**Target of rapamycin complex subunit LST8 (Mlst8) in Rattus norvegicus**

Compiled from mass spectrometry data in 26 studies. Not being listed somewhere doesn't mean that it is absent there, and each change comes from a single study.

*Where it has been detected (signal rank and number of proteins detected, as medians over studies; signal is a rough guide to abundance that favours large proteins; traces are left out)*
  frontal cortex	#1800 of 4800 (1 study)
  lateral septum	#2000 of 3800 (1 study)
  skeletal muscle	#2400 of 3400 (1 study)
  medial amygdala	#2700 of 4500 (1 study)
  medial prefrontal cortex	#2700 of 4500 (1 study)
  hippocampus	#3400 of 6800 (4 studies, 1500 to 3600)
  nucleus accumbens	#3300 of 5900 (2 studies, 2300 to 4200)
  heart	#2900 of 4600 (3 studies, 2800 to 4100)
  heart primordium	#4000 of 7200 (1 study)
  spinal cord	#3500 of 5500 (2 studies, 3000 to 4000)
  cultured neuronal cells	#3800 of 6300 (1 study)
  kidney	#4000 of 6500 (2 studies, 3400 to 4600)
  NR8383 cells	#3900 of 6000 (1 study)
  primitive heart tube	#4300 of 7100 (1 study)
  bone marrow mesenchymal stromal cells	#4700 of 7300 (1 study)
  INS-1E cells	#5600 of 10000 (1 study)
  neurointermediate lobe of pituitary	#5200 of 7800 (1 study)

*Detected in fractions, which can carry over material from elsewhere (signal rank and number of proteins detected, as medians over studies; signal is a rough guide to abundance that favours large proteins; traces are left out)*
  brain, synaptic vesicles	#500 of 3200 (1 study)

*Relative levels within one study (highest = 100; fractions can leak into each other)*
  fractions of INS-1E cells: cytoplasm 100, whole 42, nucleus 18, membranes 13

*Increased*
  angiotumoroid (tumor cells plus microvascular fragments) vs tumor cell spheroid [angiotumoroids of primary rat breast tumor cells co-cultured with adipose-derived microvascular fragments in low-attachment culture vs spheroids of primary rat breast tumor cells grown in low-attachment culture]: 1.9x (n=4)
  3 days of differentiation vs undifferentiated myoblasts [membrane-enriched fraction of rat L6 myoblast cell line differentiated into myotubes]: 1.4x (n=3)
  7-day myotubes vs undifferentiated myoblasts [membrane-enriched fraction of rat L6 myoblast cell line differentiated into myotubes]: 1.6x (n=3)

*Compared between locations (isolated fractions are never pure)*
  synaptic vesicle fraction vs synaptosome fraction [Rattus norvegicus brain]: 2.6x higher (n=3)
  cytoplasm vs total lysate [Rattus norvegicus INS-1E cells]: 1.9x higher (n=3)
  membrane fraction vs total lysate [Rattus norvegicus INS-1E cells]: 4.1x lower (n=3)
  leg muscle vs kidney [Rattus norvegicus]: 1.7x higher (n=4)